# Protein content of adult mouse visual cortex after scrambled control LNA injection (group S) [1-358 of 4663]

Visual cortex was taken from adult mice that had received an intracortical injection of a scrambled locked nucleic acid (LNA) oligonucleotide. This is the control for an antagomir that blocks the microRNA miR-29a, which rises with age and is thought to help close the juvenile window of visual cortical plasticity. 'S' is one of two experimental subgroups designated by the study, which tested ocular dominance plasticity.

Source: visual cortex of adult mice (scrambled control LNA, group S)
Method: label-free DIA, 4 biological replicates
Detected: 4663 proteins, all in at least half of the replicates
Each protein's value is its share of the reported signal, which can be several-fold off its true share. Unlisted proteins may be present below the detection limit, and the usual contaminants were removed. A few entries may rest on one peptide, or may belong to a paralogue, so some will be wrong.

symbol	accession	protein	amount (%)
Tubb4b	P68372	Tubulin beta-4B chain	2.4
Ckb	Q04447	Creatine kinase B-type	2.1
Tubb2a	Q7TMM9	Tubulin beta-2A chain	1.2
Tuba4a	P68368	Tubulin alpha-4A chain	1.1
Mbp	P04370	Myelin basic protein	1.1
Gapdh	P16858	Glyceraldehyde-3-phosphate dehydrogenase	0.97
Calm1	P62204	Calmodulin	0.92
Hba	P01942	Hemoglobin subunit alpha	0.79
Plp1	P60202	Myelin proteolipid protein	0.78
Atp5f1a	Q03265	ATP synthase F(1) complex subunit alpha, mitochondrial	0.66
Atp5f1b	P56480	ATP synthase F(1) complex catalytic subunit beta, mitochondrial	0.64
H4c1	P62806	Histone H4	0.63
Hbb-b1	P02088	Hemoglobin subunit beta-1	0.63
Atp1a2	Q6PIE5	Sodium/potassium-transporting ATPase subunit alpha-2	0.62
Slc25a5	P51881	ADP/ATP translocase 2	0.61
H2ac25/Hist1h2af/H2ac12/…	Q8BFU2	Histone H2A type 3	0.6
Dpysl2	O08553	Dihydropyrimidinase-related protein 2	0.57
Ywhaz	P63101	14-3-3 protein zeta/delta	0.55
Mdh2	P08249	Malate dehydrogenase, mitochondrial	0.54
Pkm	P52480	Pyruvate kinase PKM	0.53
Ywhag	P61982	14-3-3 protein gamma	0.53
Atp1b1	P14094	Sodium/potassium-transporting ATPase subunit beta-1	0.5
Ppia	P17742	Peptidyl-prolyl cis-trans isomerase A	0.49
Eno1	P17182	Alpha-enolase	0.47
Aldoa	P05064	Fructose-bisphosphate aldolase A	0.47
Rps27a	P62983	Ubiquitin-ribosomal protein eS31 fusion protein	0.45
Tubb4a	Q9D6F9	Tubulin beta-4A chain	0.44
H2bc7/H2bc3/H2bc12/…	P10853	Histone H2B type 1-F/J/L	0.44
Mdh1	P14152	Malate dehydrogenase, cytoplasmic	0.4
Gnao1	P18872	Guanine nucleotide-binding protein G(o) subunit alpha	0.39
Camk2a	P11798	Calcium/calmodulin-dependent protein kinase type II subunit alpha	0.39
Basp1	Q91XV3	Brain acid soluble protein 1	0.39
Dpysl3	Q62188	Dihydropyrimidinase-related protein 3	0.38
Ap1b1	O35643	AP-1 complex subunit beta-1	0.37
Slc25a4	P48962	ADP/ATP translocase 1	0.37
Camk2b	P28652	Calcium/calmodulin-dependent protein kinase type II subunit beta	0.37
Tubb5	P99024	Tubulin beta-5 chain	0.36
Got2	P05202	Aspartate aminotransferase, mitochondrial	0.35
Tuba1a	P68369	Tubulin alpha-1A chain	0.34
Stxbp1	O08599	Syntaxin-binding protein 1	0.33
Tubb6	Q922F4	Tubulin beta-6 chain	0.33
Snap25	P60879	Synaptosomal-associated protein 25	0.32
Pgk1	P09411	Phosphoglycerate kinase 1	0.31
H3c1	P68433	Histone H3.1	0.3
Hspa8	P63017	Heat shock cognate 71 kDa protein	0.29
Thy1	P01831	Thy-1 membrane glycoprotein	0.29
Pgam1	Q9DBJ1	Phosphoglycerate mutase 1	0.29
Atp5mf	P56135	ATP synthase F(0) complex subunit f, mitochondrial	0.28
Mtco2	P00405	Cytochrome c oxidase subunit 2	0.27
Slc1a2	P43006	Excitatory amino acid transporter 2	0.27
Atp1a3	Q6PIC6	Sodium/potassium-transporting ATPase subunit alpha-3	0.27
Ldhb	P16125	L-lactate dehydrogenase B chain	0.27
Aco2	Q99KI0	Aconitate hydratase, mitochondrial	0.26
Pebp1	P70296	Phosphatidylethanolamine-binding protein 1	0.26
Syt1	P46096	Synaptotagmin-1	0.26
Gpm6a	P35802	Neuronal membrane glycoprotein M6-a	0.26
Cltc	Q68FD5	Clathrin heavy chain 1	0.25
Tpi1	P17751	Triosephosphate isomerase	0.25
Gnb1	P62874	Guanine nucleotide-binding protein G(I)/G(S)/G(T) subunit beta-1	0.24
Hsp90ab1	P11499	Heat shock protein HSP 90-beta	0.24
Eno2	P17183	Gamma-enolase	0.23
Coq6	Q8R1S0	Ubiquinone biosynthesis monooxygenase COQ6, mitochondrial	0.23
Cox4i1	P19783	Cytochrome c oxidase subunit 4 isoform 1, mitochondrial	0.23
Sod1	P08228	Superoxide dismutase [Cu-Zn]	0.23
Eef1a2	P62631	Elongation factor 1-alpha 2	0.23
Cibar2	Q3V2J0	CBY1-interacting BAR domain-containing protein 2	0.22
Cox5a	P12787	Cytochrome c oxidase subunit 5A, mitochondrial	0.22
Atp1a1	Q8VDN2	Sodium/potassium-transporting ATPase subunit alpha-1	0.22
Cox5b	P19536	Cytochrome c oxidase subunit 5B, mitochondrial	0.21
Ndufa4	Q62425	Cytochrome c oxidase subunit NDUFA4	0.21
Cnp	P16330	2',3'-cyclic-nucleotide 3'-phosphodiesterase	0.2
Alb	P07724	Albumin	0.2
Cs	Q9CZU6	Citrate synthase, mitochondrial	0.2
Cfl1	P18760	Cofilin-1	0.2
Got1	P05201	Aspartate aminotransferase, cytoplasmic	0.2
Uchl1	Q9R0P9	Ubiquitin carboxyl-terminal hydrolase isozyme L1	0.2
Vdac1	Q60932	Non-selective voltage-gated ion channel VDAC1	0.2
Nrgn	P60761	Neurogranin	0.19
Ldha	P06151	L-lactate dehydrogenase A chain	0.19
Ywhae	P62259	14-3-3 protein epsilon	0.18
Aldoc	P05063	Fructose-bisphosphate aldolase C	0.18
Atp6v1b2	P62814	V-type proton ATPase subunit B, brain isoform	0.18
Glul	P15105	Glutamine synthetase	0.18
Hnrnpa2b1	O88569	Heterogeneous nuclear ribonucleoproteins A2/B1	0.18
Syn1	O88935	Synapsin-1	0.18
Kbtbd3	Q8BHI4	Kelch repeat and BTB domain-containing protein 3	0.18
Gstm1	P10649	Glutathione S-transferase Mu 1	0.18
Dnm1	P39053	Dynamin-1	0.18
Pdha1	P35486	Pyruvate dehydrogenase E1 component subunit alpha, somatic form, mitochondrial	0.17
Prdx6	O08709	Peroxiredoxin-6	0.17
H1-2	P15864	Histone H1.2	0.17
Stmn1	P54227	Stathmin	0.17
Ppp3cb	P48453	Serine/threonine-protein phosphatase 2B catalytic subunit beta isoform	0.17
Slc25a3	Q8VEM8	Solute carrier family 25 member 3	0.17
Arf1	P84078	ADP-ribosylation factor 1	0.17
Nefm	P08553	Neurofilament medium polypeptide	0.16
Ckmt1	P30275	Creatine kinase U-type, mitochondrial	0.16
Prdx5	P99029	Peroxiredoxin-5, mitochondrial	0.16
Mapt	P10637	Microtubule-associated protein tau	0.16
Hk1	P17710	Hexokinase-1	0.16
Ywhab	Q9CQV8	14-3-3 protein beta/alpha	0.15
Nudt3	Q9JI46	Diphosphoinositol polyphosphate phosphohydrolase 1	0.15
Cox6c	Q9CPQ1	Cytochrome c oxidase subunit 6C	0.15
Tubb3	Q9ERD7	Tubulin beta-3 chain	0.15
Hk2	O08528	Hexokinase-2	0.15
Dlat	Q8BMF4	Dihydrolipoyllysine-residue acetyltransferase component of pyruvate dehydrogenase complex, mitochondrial	0.15
Dld	O08749	Dihydrolipoyl dehydrogenase, mitochondrial	0.15
Ppp3ca	P63328	Protein phosphatase 3 catalytic subunit alpha	0.15
Slc1a3	P56564	Excitatory amino acid transporter 1	0.15
Stx1b	P61264	Syntaxin-1B	0.15
Mal2	Q8BI08	Protein MAL2	0.15
Cycs	P62897	Cytochrome c, somatic	0.15
Atp6v1a	P50516	V-type proton ATPase catalytic subunit A	0.15
Syngr1	O55100	Synaptogyrin-1	0.14
Crmp1	P97427	Dihydropyrimidinase-related protein 1	0.14
Mog	Q61885	Myelin-oligodendrocyte glycoprotein	0.14
Aco1	P28271	Cytoplasmic aconitate hydratase	0.14
Dnm3	Q8BZ98	Dynamin-3	0.14
Atp5po	Q9DB20	ATP synthase peripheral stalk subunit OSCP, mitochondrial	0.14
Hbb-y	P02104	Hemoglobin subunit epsilon-Y2	0.14
Syngr3	Q8R191	Synaptogyrin-3	0.14
Gdi1	P50396	Rab GDP dissociation inhibitor alpha	0.14
Sncb	Q91ZZ3	Beta-synuclein	0.13
Nme2	Q01768	Nucleoside diphosphate kinase B	0.13
Vdac2	Q60930	Non-selective voltage-gated ion channel VDAC2	0.13
Cfl2	P45591	Cofilin-2	0.13
Vamp2	P63044	Vesicle-associated membrane protein 2	0.13
Atp5pd	Q9DCX2	ATP synthase peripheral stalk subunit d, mitochondrial	0.13
Nsf	P46460	Vesicle-fusing ATPase	0.13
Gstm7	Q80W21	Glutathione S-transferase Mu 7	0.13
Hspe1	Q64433	10 kDa heat shock protein, mitochondrial	0.13
Map2	P20357	Microtubule-associated protein 2	0.13
Nptn	P97300	Neuroplastin	0.13
Idh3a	Q9D6R2	Isocitrate dehydrogenase [NAD] subunit alpha, mitochondrial	0.13
Vsnl1	P62761	Visinin-like protein 1	0.12
Sh3gl1	Q62419	Endophilin-A2	0.12
Hnrnpk	P61979	Heterogeneous nuclear ribonucleoprotein K	0.12
Map1a	Q9QYR6	Microtubule-associated protein 1A	0.12
Ppp3r1	Q63810	Calcineurin subunit B type 1	0.12
Rac1	P63001	Ras-related C3 botulinum toxin substrate 1	0.12
Fgfr1op2	Q9CRA9	FGFR1 oncogene partner 2 homolog	0.12
Ppp2ca	P63330	Serine/threonine-protein phosphatase 2A catalytic subunit alpha isoform	0.12
Pfn2	Q9JJV2	Profilin-2	0.12
Septin7	O55131	Septin-7	0.12
Ndrg2	Q9QYG0	Protein NDRG2	0.12
Glud1	P26443	Glutamate dehydrogenase 1, mitochondrial	0.12
Syp	Q62277	Synaptophysin	0.12
Cyc1	Q9D0M3	Cytochrome c1, heme protein, mitochondrial	0.12
Syn2	Q64332	Synapsin-2	0.12
Gfap	P03995	Glial fibrillary acidic protein	0.11
Cox6b1	P56391	Cytochrome c oxidase subunit 6B1	0.11
Arpc4	P59999	Actin-related protein 2/3 complex subunit 4	0.11
Ran	P62827	GTP-binding nuclear protein Ran	0.11
Prdx2	Q61171	Peroxiredoxin-2	0.11
Gpi	P06745	Glucose-6-phosphate isomerase	0.11
H1-4	P43274	Histone H1.4	0.1
Tpd52l2	Q9CYZ2	Tumor protein D54	0.1
Ywhah	P68510	14-3-3 protein eta	0.1
Ndufs1	Q91VD9	NADH-ubiquinone oxidoreductase 75 kDa subunit, mitochondrial	0.1
Slc25a11	Q9CR62	Mitochondrial 2-oxoglutarate/malate carrier protein	0.1
Ncdn	Q9Z0E0	Neurochondrin	0.1
Atp5pf	P97450	ATP synthase peripheral stalk subunit F6, mitochondrial	0.1
Vcp	Q01853	Transitional endoplasmic reticulum ATPase	0.1
Atp5f1d	Q9D3D9	ATP synthase F(1) complex subunit delta, mitochondrial	0.1
Amph	Q7TQF7	Amphiphysin	0.1
Acot7	Q91V12	Cytosolic acyl coenzyme A thioester hydrolase	0.1
Sirpa	P97797	Tyrosine-protein phosphatase non-receptor type substrate 1	0.1
Sptan1	P16546	Spectrin alpha chain, non-erythrocytic 1	0.1
Mif	P34884	Macrophage migration inhibitory factor	0.1
Map6	Q7TSJ2	Microtubule-associated protein 6	0.1
Uqcrc1	Q9CZ13	Cytochrome b-c1 complex subunit 1, mitochondrial	0.1
Tppp	Q7TQD2	Tubulin polymerization-promoting protein	0.098
Dlst	Q9D2G2	Dihydrolipoyllysine-residue succinyltransferase component of 2-oxoglutarate dehydrogenase complex, mitochondrial	0.097
Dock9	Q8BIK4	Dedicator of cytokinesis protein 9	0.097
Capza2	P47754	F-actin-capping protein subunit alpha-2	0.097
Pdhb	Q9D051	Pyruvate dehydrogenase E1 component subunit beta, mitochondrial	0.096
Hspd1	P63038	60 kDa heat shock protein, mitochondrial	0.094
Sptbn1	Q62261	Spectrin beta chain, non-erythrocytic 1	0.094
Bicd1	Q8BR07	Protein bicaudal D homolog 1	0.093
Ap2m1	P84091	AP-2 complex subunit mu	0.091
Ina	P46660	Alpha-internexin	0.091
Gda	Q9R111	Guanine deaminase	0.091
Atp5mg	Q9CPQ8	ATP synthase F(0) complex subunit g, mitochondrial	0.091
Psap	Q61207	Prosaposin	0.09
Uqcrc2	Q9DB77	Cytochrome b-c1 complex subunit 2, mitochondrial	0.09
Trappc3	O55013	Trafficking protein particle complex subunit 3	0.09
Atp6v1e1	P50518	V-type proton ATPase subunit E 1	0.09
Nefl	P08551	Neurofilament light polypeptide	0.09
Actn1	Q7TPR4	Alpha-actinin-1	0.09
Cntn1	P12960	Contactin-1	0.09
Marcks	P26645	Myristoylated alanine-rich C-kinase substrate	0.088
Ca2	P00920	Carbonic anhydrase 2	0.088
Pfkm	P47857	ATP-dependent 6-phosphofructokinase, muscle type	0.087
Atp5f1c	Q91VR2	ATP synthase F(1) complex subunit gamma, mitochondrial	0.087
Hpca	P84075	Neuron-specific calcium-binding protein hippocalcin	0.087
Fkbp1a	P26883	Peptidyl-prolyl cis-trans isomerase FKBP1A	0.086
Atp2b1	G5E829	Plasma membrane calcium-transporting ATPase 1	0.085
Gstp1	P19157	Glutathione S-transferase P 1	0.085
Tubb2b	Q9CWF2	Tubulin beta-2B chain	0.084
Ap2a1	P17426	AP-2 complex subunit alpha-1	0.084
Gmps	Q3THK7	GMP synthase [glutamine-hydrolyzing]	0.083
Arhgdia	Q99PT1	Rho GDP-dissociation inhibitor 1	0.083
Gdi2	Q61598	Rab GDP dissociation inhibitor beta	0.083
Rab5a	Q9CQD1	Ras-related protein Rab-5A	0.082
Anxa5	P48036	Annexin A5	0.082
Lasp1	Q61792	LIM and SH3 domain protein 1	0.082
Pygb	Q8CI94	Glycogen phosphorylase, brain form	0.08
Tkt	P40142	Transketolase	0.08
Hsp90aa1	P07901	Heat shock protein HSP 90-alpha	0.08
Shank3	Q4ACU6	SH3 and multiple ankyrin repeat domains protein 3	0.078
Stx1a	O35526	Syntaxin-1A	0.078
Ndufs3	Q9DCT2	NADH dehydrogenase [ubiquinone] iron-sulfur protein 3, mitochondrial	0.077
Hspa4	Q61316	Heat shock 70 kDa protein 4	0.075
Sv2a	Q9JIS5	Synaptic vesicle glycoprotein 2A	0.075
Rab3a	P63011	Ras-related protein Rab-3A	0.074
Map1b	P14873	Microtubule-associated protein 1B	0.074
Uba1	Q02053	Ubiquitin-like modifier-activating enzyme 1	0.074
Vdac3	Q60931	Non-selective voltage-gated ion channel VDAC3	0.074
Bin1	O08539	Myc box-dependent-interacting protein 1	0.073
Fry	E9Q8I9	Protein furry homolog	0.073
Atp2b2	Q9R0K7	Plasma membrane calcium-transporting ATPase 2	0.073
Rtn3	Q9ES97	Reticulon-3	0.073
Gng2	P63213	Guanine nucleotide-binding protein G(I)/G(S)/G(O) subunit gamma-2	0.073
Stip1	Q60864	Stress-induced-phosphoprotein 1	0.072
Calr	P14211	Calreticulin	0.072
Hnrnpa3	Q8BG05	Heterogeneous nuclear ribonucleoprotein A3	0.072
Atp2a2	O55143	Sarcoplasmic/endoplasmic reticulum calcium ATPase 2	0.072
Aldh2	P47738	Aldehyde dehydrogenase, mitochondrial	0.072
Ndufs2	Q91WD5	NADH dehydrogenase [ubiquinone] iron-sulfur protein 2, mitochondrial	0.072
Atp5me	Q06185	ATP synthase F(0) complex subunit e, mitochondrial	0.072
Atp1b2	P14231	Sodium/potassium-transporting ATPase subunit beta-2	0.071
Fscn1	Q61553	Fascin	0.071
Clta	O08585	Clathrin light chain A	0.071
Ube2v2	Q9D2M8	Ubiquitin-conjugating enzyme E2 variant 2	0.071
Dars1	Q922B2	Aspartate--tRNA ligase, cytoplasmic	0.071
Wdr1	O88342	WD repeat-containing protein 1	0.071
Prdx1	P35700	Peroxiredoxin-1	0.071
Prdx3	P20108	Thioredoxin-dependent peroxide reductase, mitochondrial	0.07
Calb1	P12658	Calbindin	0.07
Ctsr	Q9JIA9	Cathepsin R	0.07
Tpm3	P21107	Tropomyosin alpha-3 chain	0.069
Ndufv2	Q9D6J6	NADH dehydrogenase [ubiquinone] flavoprotein 2, mitochondrial	0.069
Sirt2	Q8VDQ8	NAD-dependent protein deacetylase sirtuin-2	0.069
Myo5a	Q99104	Unconventional myosin-Va	0.069
Pdia3	P27773	Protein disulfide-isomerase A3	0.069
Rabl3	Q9D4V7	Rab-like protein 3	0.068
Tf	Q921I1	Serotransferrin	0.068
Rab7a	P51150	Ras-related protein Rab-7a	0.068
Uqcrb	Q9D855	Cytochrome b-c1 complex subunit 7	0.068
Eef1a1	P10126	Elongation factor 1-alpha 1	0.068
Atp6v0a1	Q9Z1G4	V-type proton ATPase 116 kDa subunit a 1	0.066
Ak1	Q9R0Y5	Adenylate kinase isoenzyme 1	0.066
Omg	Q63912	Oligodendrocyte-myelin glycoprotein	0.066
Pafah1b2	Q61206	Platelet-activating factor acetylhydrolase IB subunit alpha2	0.066
Ddt	O35215	D-dopachrome decarboxylase	0.066
Gsn	P13020	Gelsolin	0.065
Syt5	Q9R0N5	Synaptotagmin-5	0.065
Phf24	Q80TL4	PHD finger protein 24	0.065
Pacsin1	Q61644	Protein kinase C and casein kinase substrate in neurons protein 1	0.065
Tagln3	Q9R1Q8	Transgelin-3	0.065
Ntm	Q99PJ0	Neurotrimin	0.064
Atp6v0d1	P51863	V-type proton ATPase subunit d 1	0.064
Ppp2r1a	Q76MZ3	Serine/threonine-protein phosphatase 2A 65 kDa regulatory subunit A alpha isoform	0.064
Rgs17	Q9QZB0	Regulator of G-protein signaling 17	0.063
Napa	Q9DB05	Alpha-soluble NSF attachment protein	0.063
Slc25a12	Q8BH59	Electrogenic aspartate/glutamate antiporter SLC25A12, mitochondrial	0.063
Atp5pb	Q9CQQ7	ATP synthase peripheral stalk subunit b, mitochondrial	0.062
Rab6b	P61294	Ras-related protein Rab-6B	0.062
Ndufb10	Q9DCS9	NADH dehydrogenase [ubiquinone] 1 beta subcomplex subunit 10	0.062
Ogdh	Q60597	2-oxoglutarate dehydrogenase complex component E1	0.062
Tnr	Q8BYI9	Tenascin-R	0.062
Uqcrq	Q9CQ69	Cytochrome b-c1 complex subunit 8	0.061
Sh3gl2	Q62420	Endophilin-A1	0.061
Hspa9	P38647	Stress-70 protein, mitochondrial	0.061
Pygm	Q9WUB3	Glycogen phosphorylase, muscle form	0.061
Rtn1	Q8K0T0	Reticulon-1	0.061
Abat	P61922	4-aminobutyrate aminotransferase, mitochondrial	0.061
Uqcrfs1	Q9CR68	Cytochrome b-c1 complex subunit Rieske, mitochondrial	0.061
Pde2a	Q922S4	cGMP-dependent 3',5'-cyclic phosphodiesterase	0.061
Coro1a	O89053	Coronin-1A	0.06
Sod2	P09671	Superoxide dismutase [Mn], mitochondrial	0.06
Arpc1a	Q9R0Q6	Actin-related protein 2/3 complex subunit 1A	0.059
Ndufs8	Q8K3J1	NADH dehydrogenase [ubiquinone] iron-sulfur protein 8, mitochondrial	0.059
Napg	Q9CWZ7	Gamma-soluble NSF attachment protein	0.059
Ndufv1	Q91YT0	NADH dehydrogenase [ubiquinone] flavoprotein 1, mitochondrial	0.059
Hpcal4	Q8BGZ1	Hippocalcin-like protein 4	0.059
Hnrnpd	Q60668	Heterogeneous nuclear ribonucleoprotein D0	0.059
Ndufb5	Q9CQH3	NADH dehydrogenase [ubiquinone] 1 beta subcomplex subunit 5, mitochondrial	0.059
Ppib	P24369	Peptidyl-prolyl cis-trans isomerase B	0.059
Ndufa13	Q9ERS2	NADH dehydrogenase [ubiquinone] 1 alpha subcomplex subunit 13	0.058
Sdhb	Q9CQA3	Succinate dehydrogenase [ubiquinone] iron-sulfur subunit, mitochondrial	0.058
Fxyd7	P59648	FXYD domain-containing ion transport regulator 7	0.058
Hspa12a	Q8K0U4	Heat shock 70 kDa protein 12A	0.058
Tufm	Q8BFR5	Elongation factor Tu, mitochondrial	0.058
Acat1	Q8QZT1	Acetyl-CoA acetyltransferase, mitochondrial	0.058
Rps28	P62858	Small ribosomal subunit protein eS28	0.058
Sdha	Q8K2B3	Succinate dehydrogenase [ubiquinone] flavoprotein subunit, mitochondrial	0.058
Fh	P97807	Fumarate hydratase, mitochondrial	0.057
Sfxn3	Q91V61	Sideroflexin-3	0.057
Dlg4	Q62108	Disks large homolog 4	0.057
Nme1	P15532	Nucleoside diphosphate kinase A	0.057
Nipsnap2	O55126	Protein NipSnap homolog 2	0.057
Oxct1	Q9D0K2	Succinyl-CoA:3-ketoacid coenzyme A transferase 1, mitochondrial	0.057
Mpp2	Q9WV34	MAGUK p55 subfamily member 2	0.057
Slc3a2	P10852	Amino acid transporter heavy chain SLC3A2	0.057
Eef2	P58252	Elongation factor 2	0.057
Ap2b1	Q9DBG3	AP-2 complex subunit beta	0.057
Park7	Q99LX0	Parkinson disease protein 7 homolog	0.057
Rab11b	P46638	Ras-related protein Rab-11B	0.056
Ncam1	P13595	Neural cell adhesion molecule 1	0.056
Ctbp1	O88712	C-terminal-binding protein 1	0.056
Uqcrh	P99028	Cytochrome b-c1 complex subunit 6, mitochondrial	0.056
Pspc1	Q8R326	Paraspeckle component 1	0.056
Gpd2	Q64521	Glycerol-3-phosphate dehydrogenase, mitochondrial	0.056
Sucla2	Q9Z2I9	Succinate--CoA ligase [ADP-forming] subunit beta, mitochondrial	0.056
Ndufa9	Q9DC69	NADH dehydrogenase [ubiquinone] 1 alpha subcomplex subunit 9, mitochondrial	0.056
Ncald	Q91X97	Neurocalcin-delta	0.056
Ppa1	Q9D819	Inorganic pyrophosphatase	0.056
Fabp3	P11404	Fatty acid-binding protein, heart	0.056
Npepps	Q11011	Puromycin-sensitive aminopeptidase	0.055
Slc17a7	Q3TXX4	Vesicular glutamate transporter 1	0.055
Pabpc1	P29341	Polyadenylate-binding protein 1	0.055
Snap91	Q61548	Clathrin coat assembly protein AP180	0.055
Gnai2	P08752	Guanine nucleotide-binding protein G(i) subunit alpha-2	0.055
Scrn1	Q9CZC8	Secernin-1	0.055
Cadm2	Q8BLQ9	Cell adhesion molecule 2	0.055
Dbi	P31786	Acyl-CoA-binding protein	0.054
Septin11	Q8C1B7	Septin-11	0.054
Nfasc	Q810U3	Neurofascin	0.054
Xrn1	P97789	5'-3' exoribonuclease 1	0.054
Rps3	P62908	Small ribosomal subunit protein uS3	0.054
Hspa5	P20029	Endoplasmic reticulum chaperone BiP	0.054
Fau	P62862	Ubiquitin-like FUBI-ribosomal protein eS30 fusion protein	0.054
Eif4a1	P60843	Eukaryotic initiation factor 4A-I	0.053
Add2	Q9QYB8	Beta-adducin	0.053
Tpm1	P58771	Tropomyosin alpha-1 chain	0.053
Phb1	P67778	Prohibitin 1	0.053
Cap2	Q9CYT6	Adenylyl cyclase-associated protein 2	0.053
Atp6v1f	Q9D1K2	V-type proton ATPase subunit F	0.052
Usp5	P56399	Ubiquitin carboxyl-terminal hydrolase 5	0.052
Phb2	O35129	Prohibitin-2	0.052
Atp5mk	Q78IK2	ATP synthase F(0) complex subunit k, mitochondrial	0.052
Slc12a5	Q91V14	Solute carrier family 12 member 5	0.052
Ndufa2	Q9CQ75	NADH dehydrogenase [ubiquinone] 1 alpha subcomplex subunit 2	0.052
Slc8a2	Q8K596	Sodium/calcium exchanger 2	0.052
Gnb2	P62880	Guanine nucleotide-binding protein G(I)/G(S)/G(T) subunit beta-2	0.052
Slc25a18	Q9DB41	Mitochondrial glutamate carrier 2	0.051
Impa1	O55023	Inositol monophosphatase 1	0.051
C1qbp	O35658	Complement component 1 Q subcomponent-binding protein, mitochondrial	0.051
Gstm5	P48774	Glutathione S-transferase Mu 5	0.051
Myl12b	Q3THE2	Myosin regulatory light chain 12B	0.051
Hnrnpa1	P49312	Heterogeneous nuclear ribonucleoprotein A1	0.051
Hnrnpu	Q8VEK3	Heterogeneous nuclear ribonucleoprotein U	0.051
Rpl18	P35980	Large ribosomal subunit protein eL18	0.051
Cttn	Q60598	Src substrate cortactin	0.051
Phyhip	Q8K0S0	Phytanoyl-CoA hydroxylase-interacting protein	0.05
Ndufb11	O09111	NADH dehydrogenase [ubiquinone] 1 beta subcomplex subunit 11, mitochondrial	0.05
Pfkp	Q9WUA3	ATP-dependent 6-phosphofructokinase, platelet type	0.05

Cytoskeletal tubulins, brain creatine kinase, glycolytic and mitochondrial energy enzymes, and the myelin proteins MBP and PLP1 lead the list, as expected for cortex with its white matter. Hemoglobin chains come from blood retained in the tissue.